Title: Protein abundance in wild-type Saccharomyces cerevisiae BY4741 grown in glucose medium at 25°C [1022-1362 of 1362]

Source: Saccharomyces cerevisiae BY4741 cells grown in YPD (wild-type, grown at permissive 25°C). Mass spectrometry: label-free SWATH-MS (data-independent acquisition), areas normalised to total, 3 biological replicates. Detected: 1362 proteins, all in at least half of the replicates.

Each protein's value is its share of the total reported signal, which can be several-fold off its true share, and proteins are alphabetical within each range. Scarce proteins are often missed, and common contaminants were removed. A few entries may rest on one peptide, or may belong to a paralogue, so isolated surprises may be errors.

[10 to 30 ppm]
ACP1; AFG2; AIM46; ANB1; APL4; APL5; ARG4; ASF1; ATP4; AYR1; BCH1; BCP1; BFR2; CAF20; CCW14; CDC11; CDC24; CDC28; CDC53; CDC73; CHS5; CIC1; CIR2; COT1; CRH1; CSL4.
CTF4; CWH43; DBP10; DBP3; DBP9; DEF1; DFG5; DFM1; DID2; DIP2; DIS3; DLD2; DNF1; DNF2; ECM16; EIS1; EMC5; END3; ERG25; ERG28; ERV46; EUG1; EXG2; FAT1; FMN1; FMP41.
FMP52; FRA1; FSH3; GAS3; GCV1; GCV2; GCV3; GCY1; GDE1; GGA1; GIM3; GIR2; GLO2; GNP1; GPI16; GPP2; GPT2; GRX2; GRX4; GSC2; GSY2; GTB1; GUP1; HEM1; HGH1; HMG1.
HOM3; HRK1; HSP42; IAH1; IMH1; KEL1; KRR1; KTR4; LSC2; LSG1; MAK11; MAK5; MCD4; MDL2; MEX67; MNN5; MPD2; MRD1; MYO5; NFS1; NHP2; NHP6B; NMA1; NNT1; NOG2; NOP6.
NSA1; NSP1; NUC1; NUP145; NUP188; NUP192; NUP2; NUP57; OSH2; OST2; OST5; PAC10; PAP1; PBA1; PCC1; PEP1; PET10; PMC1; PMR1; PMT6; PMU1; PNP1; POL1; POL2; PRM15; PRP19.
PUT2; PYC2; QRI1; RAS1; REI1; RFS1; RGI1; RIA1; RIB5; RIO1; RPC19; RPF1; RPL29; RPL40B; RPS9A; RSA4; RSC8; RSC9; RSN1; RTC3; RTS1; RTT106; SCH9; SCJ1; SCS7; SDA1.
SDH3; SDS24; SEC12; SEC66; SER3; SET2; SHP1; SHS1; SKI2; SKI3; SKP1; SLY1; SMD3; SMF3; SMI1; SMT3; SNF7; SNL1; SOL1; SOL2; SPC3; SPN1; SQT1; SRM1; SRP102; SSE2.
SSF1; SSO1; SSO2; STE23; STH1; SUB1; SWH1; TDA3; TED1; TIF4632; TPO3; TRM44; TRM732; TSC10; TSR1; TY1B-NL1; TYR1; UBA2; UBC4; UBP14; UBP15; USO1; UTH1; UTP15; UTP21; UTP4.
UTP5; VBA4; VIP1; VPS35; VTC3; YBR096W; YDC1; YDR391C; YFR006W; YIL108W; YIM1; YJR096W; YKL100C; YLR118C; YLR126C; YLR257W; YME1; YMR196W; YNL035C; YOL098C; YOP1; YOR131C; YPR089W; YPR127W; YPR148C; YSC84.
YUH1.

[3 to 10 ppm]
ADE8; ADP1; AGE2; AIM17; AIM36; ATG40; ATO3; BET3; BPT1; BRE5; CAJ1; CFT1; CMP2; CPR7; CYC1; DDR48; DGK1; DUG2; EMC4; FIS1; FOL2.
FPR2; FUN30; GAD1; GAR1; GEA2; GEF1; HIS6; HLJ1; HMG2; HRB1; HSP12; HXT1; ICE2; KTI12; LSO2; MCR1; MGE1; MMS2; MNS1; MOT1; MSH2.
NAB2; NAB3; NCB2; NOP13; NOP4; NOT3; NPC2; NPL4; NSG2; NUP157; NUP170; NUP84; OCA1; OM45; OXP1; PAP2; PFD1; PSP2; RAS2; RAV1; REH1.
RIX1; ROY1; RPO26; RPO31; SAS10; SDH1; SEC16; SHO1; SIL1; SLA1; SLT2; SWA2; TAF10; TAF14; TAH1; TFS1; TMA7; TOM7; TRA1; TY1A-PR1; TY1B-MR1.
URA8; URB1; UTP18; YGR250C; YGR266W; YIF1; YLR225C; YMR090W; YNL115C; YOS1; YPP1; YRB2; YVC1.

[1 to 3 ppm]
ALD2; CHS3; FPR4; NOP12; PAT1; PEX31; RPL33B; SCW10; VRG4.